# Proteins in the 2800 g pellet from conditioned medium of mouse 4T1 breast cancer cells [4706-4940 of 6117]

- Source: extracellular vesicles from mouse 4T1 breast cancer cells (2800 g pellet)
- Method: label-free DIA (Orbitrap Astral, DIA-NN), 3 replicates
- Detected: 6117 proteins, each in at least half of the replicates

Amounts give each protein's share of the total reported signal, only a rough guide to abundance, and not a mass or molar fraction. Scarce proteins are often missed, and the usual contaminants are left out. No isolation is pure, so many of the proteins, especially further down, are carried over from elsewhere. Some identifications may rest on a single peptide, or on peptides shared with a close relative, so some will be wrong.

symbol,accession,protein name,amount (ppm),usual location
Nle1,Q8VEJ4,Notchless protein homolog 1,6.7,nucleus and nucleolus
Mpv17,P19258,Mitochondrial inner membrane protein Mpv17,6.7,mitochondrion
Ntan1,Q64311,Protein N-terminal asparagine amidohydrolase,6.7,cytoplasm
Mapk14,P47811,Mitogen-activated protein kinase 14,6.7,cytoplasm and nucleus
Atp2c1,Q80XR2,Calcium-transporting ATPase type 2C member 1,6.7,Golgi
Lmln,Q8BMN4,Leishmanolysin-like peptidase,6.7,cytoplasm and lipid droplet
Ttc39b,Q8BYY4,Tetratricopeptide repeat protein 39B,6.7,
Slc25a30,Q9CR58,Kidney mitochondrial carrier protein 1,6.7,mitochondrion
Phpt1,Q9DAK9,14 kDa phosphohistidine phosphatase,6.6,cytoplasm
Abhd14a,Q922Q6,Protein ABHD14A,6.6,cytoplasm and membrane
Lig1,P37913,DNA ligase 1,6.6,nucleus
Mical3,Q8CJ19,[F-actin]-monooxygenase MICAL3,6.6,cytoplasm and cell cortex
Tgfbi,P82198,Transforming growth factor-beta-induced protein ig-h3,6.6,secreted and extracellular space
Fem1b,Q9Z2G0,Protein fem-1 homolog B,6.6,cytoplasm and nucleus
Creg1,O88668,Protein CREG1,6.6,secreted
Txndc11,Q8K2W3,Thioredoxin domain-containing protein 11,6.6,endoplasmic reticulum
Chi3l1,Q61362,Chitinase-3-like protein 1,6.6,secreted and extracellular space
Terf2,O35144,Telomeric repeat-binding factor 2,6.6,nucleus and chromosome
Rc3h1,Q4VGL6,Roquin-1,6.6,cytoplasm and p-body
Haus5,Q9D786,HAUS augmin-like complex subunit 5,6.6,cytoplasm and cytoskeleton
Stambp,Q9CQ26,STAM-binding protein,6.6,nucleus and membrane
Prorp,Q8JZY4,Mitochondrial ribonuclease P catalytic subunit,6.6,mitochondrion
Nfyc,P70353,Nuclear transcription factor Y subunit gamma,6.6,nucleus
P2ry2,P35383,P2Y purinoceptor 2,6.6,cell membrane
Q9CRC3,Q9CRC3,UPF0235 protein C15orf40 homolog,6.6,
Rnf149,Q3U2C5,E3 ubiquitin-protein ligase RNF149,6.5,membrane
Mpi,Q924M7,Mannose-6-phosphate isomerase,6.5,cytoplasm
Vps37a,Q8CHS8,Vacuolar protein sorting-associated protein 37A,6.5,late endosome membrane and nucleus
Fads1,Q920L1,Acyl-CoA (8-3)-desaturase,6.5,endoplasmic reticulum and mitochondrion
Q9D937,Q9D937,Uncharacterized protein C11orf98 homolog,6.5,
Gabpa,Q00422,GA-binding protein alpha chain,6.5,nucleus
Syt8,Q9R0N6,Synaptotagmin-8,6.5,cytoplasm and cell membrane
Cdc73,Q8JZM7,Parafibromin,6.5,nucleus
Ppp4r2,Q0VGB7,Serine/threonine-protein phosphatase 4 regulatory subunit 2,6.5,cytoplasm and cytoskeleton
Cd274,Q9EP73,Programmed cell death 1 ligand 1,6.5,cell membrane and early endosome membrane
Cdk2,P97377,Cyclin-dependent kinase 2,6.5,cytoplasm and cytoskeleton
Cpsf3,Q9QXK7,Cleavage and polyadenylation specificity factor subunit 3,6.5,nucleus
Ccdc9,Q8VC31,Coiled-coil domain-containing protein 9,6.5,
Ptbp3,Q8BHD7,Polypyrimidine tract-binding protein 3,6.4,
Fn3krp,Q8K274,Ketosamine-3-kinase,6.4,
Helz,Q6DFV5,Probable helicase with zinc finger domain,6.4,nucleus
Rfc4,Q99J62,Replication factor C subunit 4,6.4,nucleus
Trappc9,Q3U0M1,Trafficking protein particle complex subunit 9,6.4,Golgi and endoplasmic reticulum
Aox1,O54754,Aldehyde oxidase 1,6.4,cytoplasm
Nt5dc1,Q8C5P5,5'-nucleotidase domain-containing protein 1,6.4,
Plekha7,Q3UIL6,Pleckstrin homology domain-containing family A member 7,6.4,cell junction and adherens junction
Fermt3,Q8K1B8,Fermitin family homolog 3,6.4,cell projection and podosome
Nxn,P97346,Nucleoredoxin,6.4,cytoplasm and cytosol
Coro2a,Q8C0P5,Coronin-2A,6.4,
Usp4,P35123,Ubiquitin carboxyl-terminal hydrolase 4,6.4,cytoplasm and nucleus
Atp8b2,P98199,Phospholipid-transporting ATPase ID,6.3,cell membrane and endoplasmic reticulum
Dipk2a,Q3USZ8,Divergent protein kinase domain 2A,6.3,Golgi and cytoplasmic vesicle
Adcy3,Q8VHH7,Adenylate cyclase type 3,6.3,cell membrane and cell projection
Adprh,P54923,ADP-ribosylhydrolase ARH1,6.3,
Cdc26,Q99JP4,Anaphase-promoting complex subunit CDC26,6.3,nucleus
Wdfy3,Q6VNB8,WD repeat and FYVE domain-containing protein 3,6.3,nucleus and cytoplasm
Smtn,Q921U8,Smoothelin,6.3,cytoplasm and cytoskeleton
Arfgap1,Q9EPJ9,ADP-ribosylation factor GTPase-activating protein 1,6.3,cytoplasm and Golgi
Qrich1,Q3UA37,Transcriptional regulator QRICH1,6.3,nucleus and cytoplasm
Ccdc90b,Q8C3X2,"Coiled-coil domain-containing protein 90B, mitochondrial",6.3,mitochondrion
Nubpl,Q9CWD8,Iron-sulfur cluster transfer protein NUBPL,6.3,mitochondrion
Smug1,Q6P5C5,Single-strand selective monofunctional uracil DNA glycosylase,6.3,nucleus
Marveld3,Q9D956,MARVEL domain-containing protein 3,6.3,membrane and cell junction
Nckipsd,Q9ESJ4,NCK-interacting protein with SH3 domain,6.3,nucleus
Atm,Q62388,Serine-protein kinase ATM,6.3,nucleus and cytoplasmic vesicle
Chst12,Q99LL3,Carbohydrate sulfotransferase 12,6.3,Golgi
St7,Q99M96,Suppressor of tumorigenicity 7 protein,6.3,membrane
Jak1,P52332,Tyrosine-protein kinase JAK1,6.3,endomembrane system
Nsun4,Q9CZ57,5-cytosine rRNA methyltransferase NSUN4,6.3,mitochondrion
Abca2,P41234,ATP-binding cassette sub-family A member 2,6.3,endosome membrane and lysosome
Ppwd1,Q8CEC6,Peptidylprolyl isomerase domain and WD repeat-containing protein 1,6.3,nucleus
Nbeal2,Q6ZQA0,Neurobeachin-like protein 2,6.3,endoplasmic reticulum
Xab2,Q9DCD2,Pre-mRNA-splicing factor SYF1,6.3,nucleus
Rbm17,Q8JZX4,Splicing factor 45,6.2,nucleus
Mmaa,Q8C7H1,"Methylmalonic aciduria type A homolog, mitochondrial",6.2,mitochondrion and cytoplasm
Klc2,O88448,Kinesin light chain 2,6.2,cytoplasm and cytoskeleton
Senp7,Q8BUH8,Sentrin-specific protease 7,6.2,cytoplasm
Sorbs1,Q62417,Sorbin and SH3 domain-containing protein 1,6.2,cell junction and adherens junction
Tmem17,Q8K0U3,Transmembrane protein 17,6.2,cell projection and cilium membrane
Cnot11,Q9CWN7,CCR4-NOT transcription complex subunit 11,6.2,cytoplasm and nucleus
Reep4,Q8K072,Receptor expression-enhancing protein 4,6.2,endoplasmic reticulum
Kdm5c,P41230,Lysine-specific demethylase 5C,6.2,nucleus
Pip5k1a,P70182,Phosphatidylinositol 4-phosphate 5-kinase type-1 alpha,6.2,cell membrane and cytoplasm
Lonp2,Q9DBN5,"Lon protease homolog 2, peroxisomal",6.2,peroxisome
Prkab1,Q9R078,5'-AMP-activated protein kinase subunit beta-1,6.2,
Hat1,Q8BY71,Histone acetyltransferase type B catalytic subunit,6.2,nucleus and mitochondrion
Entpd5,Q9WUZ9,Ectonucleoside triphosphate diphosphohydrolase 5,6.2,endoplasmic reticulum and secreted
Gpc4,P51655,Glypican-4,6.2,cell membrane and secreted
Frmd8,Q3UFK8,FERM domain-containing protein 8,6.2,cytoplasm and cytosol
Dhx57,Q6P5D3,Putative ATP-dependent RNA helicase DHX57,6.2,
Noc2l,Q9WV70,Nucleolar complex protein 2 homolog,6.2,nucleus and nucleoplasm
Sh3glb2,Q8R3V5,Endophilin-B2,6.2,cytoplasm
Mthfs,Q9D110,5-formyltetrahydrofolate cyclo-ligase,6.2,cytoplasm
Tnik,P83510,Traf2 and NCK-interacting protein kinase,6.1,nucleus and cytoplasm
Dync2i2,Q5U4F6,Cytoplasmic dynein 2 intermediate chain 2,6.1,cytoplasm and cytoskeleton
Kif11,Q6P9P6,Kinesin-like protein KIF11,6.1,cytoplasm and cytoskeleton
Timp1,P12032,Metalloproteinase inhibitor 1,6.1,secreted
Lig3,P97386,DNA ligase 3,6.1,nucleus
Idua,P48441,Alpha-L-iduronidase,6.1,lysosome
Rnf214,Q8BFU3,RING finger protein 214,6.1,
Wdr33,Q8K4P0,pre-mRNA 3' end processing protein WDR33,6.1,nucleus
Derpc,P0CG14,Decreased expression in renal and prostate cancer protein,6.1,nucleus
Dvl1,P51141,Segment polarity protein dishevelled homolog DVL-1,6.1,cell membrane and cytoplasm
Cdk7,Q03147,Cyclin-dependent kinase 7,6.1,nucleus and cytoplasm
Pik3r2,O08908,Phosphatidylinositol 3-kinase regulatory subunit beta,6.1,
Mtmr1,Q9Z2C4,Phosphatidylinositol-3-phosphate phosphatase MTMR1,6.1,cell membrane and cytoplasm
Ptcd2,Q8R3K3,"Pentatricopeptide repeat-containing protein 2, mitochondrial",6.1,mitochondrion
Qpctl,Q8BH73,Glutaminyl-peptide cyclotransferase-like protein,6.1,Golgi
Arl6,O88848,ADP-ribosylation factor-like protein 6,6.1,cell projection and cilium membrane
Smim20,D3Z7Q2,Small integral membrane protein 20,6.1,mitochondrion and secreted
Slc25a35,Q5SWT3,Solute carrier family 25 member 35,6.1,mitochondrion
Larp4b,Q6A0A2,La-related protein 4B,6.1,cytoplasm and cytosol
Riox1,Q9JJF3,Ribosomal oxygenase 1,6.1,nucleus and nucleolus
Pan2,Q8BGF7,PAN2-PAN3 deadenylation complex catalytic subunit Pan2,6.1,cytoplasm and p-body
Wdfy1,E9Q4P1,WD repeat and FYVE domain-containing protein 1,6.1,early endosome
Stk38,Q91VJ4,Serine/threonine-protein kinase 38,6.1,nucleus and cytoplasm
Bcr,Q6PAJ1,Breakpoint cluster region protein,6,postsynaptic density and cell projection
Gstt3,Q99L20,Glutathione S-transferase theta-3,6,cytoplasm
Vps26c,O35075,Vacuolar protein sorting-associated protein 26C,6,endosome
Adamts4,Q8BNJ2,A disintegrin and metalloproteinase with thrombospondin motifs 4,6,secreted and extracellular space
Ssbp2,Q9CYZ8,Single-stranded DNA-binding protein 2,6,nucleus
Ndst2,P52850,Bifunctional heparan sulfate N-deacetylase/N-sulfotransferase 2,6,Golgi
Dtx3l,Q3UIR3,E3 ubiquitin-protein ligase DTX3L,6,cytoplasm and nucleus
Ep300,B2RWS6,Histone acetyltransferase p300,6,cytoplasm and nucleus
Nip7,Q9CXK8,60S ribosome subunit biogenesis protein NIP7 homolog,6,nucleus and nucleolus
Exosc1,Q9DAA6,Exosome complex component CSL4,6,nucleus and nucleolus
Lrrc1,Q80VQ1,Leucine-rich repeat-containing protein 1,6,cytoplasm and membrane
Cab39l,Q9DB16,Calcium-binding protein 39-like,6,
Trip6,Q9Z1Y4,Thyroid receptor-interacting protein 6,6,cytoplasm and cytoskeleton
Nup88,Q8CEC0,Nuclear pore complex protein Nup88,6,nucleus and nuclear pore complex
Twnk,Q8CIW5,Twinkle mtDNA helicase,6,mitochondrion
Ostm1,Q8BGT0,Osteopetrosis-associated transmembrane protein 1,6,lysosome
Arl15,Q8BGR6,ADP-ribosylation factor-like protein 15,6,
Alg14,Q9D081,UDP-N-acetylglucosamine transferase subunit ALG14,6,endoplasmic reticulum
Dph1,Q5NCQ5,2-(3-amino-3-carboxypropyl)histidine synthase subunit 1,6,nucleus and cytoplasm
Wdr44,Q6NVE8,WD repeat-containing protein 44,6,cytoplasm and cytosol
Ass1,P16460,Argininosuccinate synthase,6,cytoplasm and cytosol
Zdhhc8,Q5Y5T5,Palmitoyltransferase ZDHHC8,6,Golgi and mitochondrion
Txnip,Q8BG60,Thioredoxin-interacting protein,5.9,cytoplasm
Usp12,Q9D9M2,Ubiquitin carboxyl-terminal hydrolase 12,5.9,nucleus and cytoplasm
Dcp1a,Q91YD3,mRNA-decapping enzyme 1A,5.9,cytoplasm and p-body
Tctn2,Q2MV57,Tectonic-2,5.9,membrane and cytoplasm
Tmbim1,Q8BJZ3,Protein lifeguard 3,5.9,membrane and lysosome
Sema4d,O09126,Semaphorin-4D,5.9,cell membrane
Sbf2,E9PXF8,Myotubularin-related protein 13,5.9,cytoplasm and perinuclear region
Cd5,P13379,T-cell surface glycoprotein CD5,5.9,cell membrane
Ints10,Q8K2A7,Integrator complex subunit 10,5.9,nucleus
Hdac7,Q8C2B3,Histone deacetylase 7,5.9,nucleus and cytoplasm
Kif21a,Q9QXL2,Kinesin-like protein KIF21A,5.9,cytoplasm and cytoskeleton
Wdr35,Q8BND3,WD repeat-containing protein 35,5.9,cytoplasm and cytoskeleton
Itprip,Q3TNL8,"Inositol 1,4,5-trisphosphate receptor-interacting protein",5.9,cell membrane and nucleus
Rbm26,Q6NZN0,RNA-binding protein 26,5.9,
Alg12,Q8VDB2,"Dol-P-Man:Man(7)GlcNAc(2)-PP-Dol alpha-1,6-mannosyltransferase",5.9,endoplasmic reticulum
Ccdc88c,Q6VGS5,Protein Daple,5.9,cytoplasm and cell junction
Ppp2r1b,Q7TNP2,Serine/threonine-protein phosphatase 2A 65 kDa regulatory subunit A beta isoform,5.9,
Fam76b,Q80XP8,Protein FAM76B,5.9,nucleus
Ccnk,O88874,Cyclin-K,5.9,nucleus
Scrn1,Q9CZC8,Secernin-1,5.9,cytoplasm
Cnep1r1,Q3UJ81,Nuclear envelope phosphatase-regulatory subunit 1,5.9,nucleus and cytoplasm
Btc,Q05928,Probetacellulin,5.9,secreted and extracellular space
Phip,Q8VDD9,PH-interacting protein,5.9,nucleus
Mzt2,Q9CQ25,Mitotic-spindle organizing protein 2,5.9,cytoplasm and cytoskeleton
Mettl14,Q3UIK4,N(6)-adenosine-methyltransferase non-catalytic subunit METTL14,5.8,nucleus
Tnfaip2,Q61333,Tumor necrosis factor alpha-induced protein 2,5.8,
Usp16,Q99LG0,Ubiquitin carboxyl-terminal hydrolase 16,5.8,nucleus and cytoplasm
Fchsd1,Q6PFY1,F-BAR and double SH3 domains protein 1,5.8,cytoplasm and perikaryon
Pcbp3,P57722,Poly(rC)-binding protein 3,5.8,cytoplasm
Taf9,Q8VI33,Transcription initiation factor TFIID subunit 9,5.8,nucleus
Nptx1,Q62443,Neuronal pentraxin-1,5.8,secreted and cytoplasmic vesicle
Pfn2,Q9JJV2,Profilin-2,5.8,cytoplasm and cytoskeleton
Zfyve1,Q810J8,Zinc finger FYVE domain-containing protein 1,5.8,Golgi and endoplasmic reticulum
Eef1akmt1,Q9CY45,EEF1A lysine methyltransferase 1,5.8,cytoplasm
Pcnt,P48725,Pericentrin,5.8,cytoplasm and cytoskeleton
Cwc27,Q3TKY6,Spliceosome-associated protein CWC27 homolog,5.8,nucleus
Q3UE31,Q3UE31,Uncharacterized protein KIAA0930 homolog,5.8,
Adgrg1,Q8K209,Adhesion G-protein coupled receptor G1,5.8,cell membrane and secreted
Abhd1,Q9QZC8,Protein ABHD1,5.8,membrane
Scyl1,Q9EQC5,N-terminal kinase-like protein,5.8,cytoplasm and cytoskeleton
Ltbr,P50284,Tumor necrosis factor receptor superfamily member 3,5.8,membrane
Polr2h,Q923G2,"DNA-directed RNA polymerases I, II, and III subunit RPABC3",5.8,nucleus and nucleolus
Iqsec1,Q8R0S2,IQ motif and SEC7 domain-containing protein 1,5.8,cytoplasm and nucleus
Vamp4,O70480,Vesicle-associated membrane protein 4,5.8,Golgi
Trmt6,Q8CE96,tRNA (adenine(58)-N(1))-methyltransferase non-catalytic subunit TRM6,5.8,nucleus
Cd74,P04441,H-2 class II histocompatibility antigen gamma chain,5.8,late endosome and lysosome
Hypk,Q9CR41,Huntingtin-interacting protein K,5.8,nucleus and cytoplasm
Pc,Q05920,"Pyruvate carboxylase, mitochondrial",5.8,mitochondrion
Cacna1c,Q01815,Voltage-dependent L-type calcium channel subunit alpha-1C,5.8,cell membrane and sarcolemma
Cavin2,Q63918,Caveolae-associated protein 2,5.8,cytoplasm and cytosol
Ubl7,Q91W67,Ubiquitin-like protein 7,5.8,
Ralgapa2,A3KGS3,Ral GTPase-activating protein subunit alpha-2,5.8,cytoplasm
Snap47,Q8R570,Synaptosomal-associated protein 47,5.8,endomembrane system and cytoplasm
Ints9,Q8K114,Integrator complex subunit 9,5.7,nucleus and cytoplasm
Cpsf4,Q8BQZ5,Cleavage and polyadenylation specificity factor subunit 4,5.7,nucleus
Pgm5,Q8BZF8,Phosphoglucomutase-like protein 5,5.7,cell junction and adherens junction
Tnc,Q80YX1,Tenascin,5.7,secreted and extracellular space
Bag4,Q8CI61,BAG family molecular chaperone regulator 4,5.7,cytoplasm
Utp6,Q8VCY6,U3 small nucleolar RNA-associated protein 6 homolog,5.7,nucleus and nucleolus
Med20,Q9R0X0,Mediator of RNA polymerase II transcription subunit 20,5.7,nucleus
Igtp,Q9DCE9,Immunity-related GTPase family M protein 3,5.7,endoplasmic reticulum and cytoplasmic vesicle membrane
Ilk,O55222,Scaffold protein ILK,5.7,cell junction and focal adhesion
Scara3,Q8C850,Scavenger receptor class A member 3,5.7,endoplasmic reticulum and Golgi
Arl13b,Q640N2,ADP-ribosylation factor-like protein 13B,5.7,cell projection and cilium membrane
Tfap2a,P34056,Transcription factor AP-2-alpha,5.7,nucleus
Ufc1,Q9CR09,Ubiquitin-fold modifier-conjugating enzyme 1,5.7,
Tmem68,Q9D850,DGAT1/2-independent enzyme synthesizing storage lipids,5.7,endoplasmic reticulum
Mmp10,O55123,Stromelysin-2,5.7,secreted and extracellular space
Setd6,Q9CWY3,N-lysine methyltransferase SETD6,5.7,nucleus
Tp53rkb,Q99PW4,EKC/KEOPS complex subunit Tp53rkb,5.7,nucleus
Incenp,Q9WU62,Inner centromere protein,5.7,chromosome and centromere
Map3k7,Q62073,Mitogen-activated protein kinase kinase kinase 7,5.7,cytoplasm and cell membrane
Cbx5,Q61686,Chromobox protein homolog 5,5.7,nucleus and chromosome
Msra,Q9D6Y7,Mitochondrial peptide methionine sulfoxide reductase,5.7,mitochondrion and cytoplasm
Cd2bp2,Q9CWK3,CD2 antigen cytoplasmic tail-binding protein 2,5.7,cytoplasm and nucleus
Tmeff1,Q6PFE7,Tomoregulin-1,5.6,cell membrane
Dicer1,Q8R418,Endoribonuclease Dicer,5.6,cytoplasm
Mbd2,Q9Z2E1,Methyl-CpG-binding domain protein 2,5.6,nucleus and chromosome
Rpe,Q8VEE0,Ribulose-phosphate 3-epimerase,5.6,
Ctr9,Q62018,RNA polymerase-associated protein CTR9 homolog,5.6,nucleus
Slc7a11,Q9WTR6,Cystine/glutamate transporter,5.6,cell membrane and cell projection
Afg2a,Q3UMC0,ATPase family gene 2 protein homolog A,5.6,cytoplasm and mitochondrion
Gipc2,Q9Z2H7,PDZ domain-containing protein GIPC2,5.6,cytoplasm
Ddr1,Q03146,Epithelial discoidin domain-containing receptor 1,5.6,cell membrane
Churc1,Q6DG52,Protein Churchill,5.6,
Gfm2,Q8R2Q4,"Ribosome-releasing factor 2, mitochondrial",5.6,mitochondrion
Rbfox2,Q8BP71,RNA binding protein fox-1 homolog 2,5.6,nucleus and cytoplasm
Rnaseh2a,Q9CWY8,Ribonuclease H2 subunit A,5.6,nucleus
C2cd5,Q7TPS5,C2 domain-containing protein 5,5.6,cytoplasmic vesicle membrane and cytoplasm
Pak4,Q8BTW9,Serine/threonine-protein kinase PAK 4,5.6,cytoplasm
Rnf11,Q9QYK7,RING finger protein 11,5.6,early endosome and recycling endosome
Ppp1r12c,Q3UMT1,Protein phosphatase 1 regulatory subunit 12C,5.5,cytoplasm and cytoskeleton
Rcbtb1,Q6NXM2,RCC1 and BTB domain-containing protein 1,5.5,nucleus
Tnip1,Q9WUU8,TNFAIP3-interacting protein 1,5.5,cytoplasm and nucleus
Snx8,Q8CFD4,Sorting nexin-8,5.5,early endosome membrane
Tbc1d23,Q8K0F1,TBC1 domain family member 23,5.5,Golgi and cytoplasmic vesicle
Mocs1,Q5RKZ7,Molybdenum cofactor biosynthesis protein 1,5.5,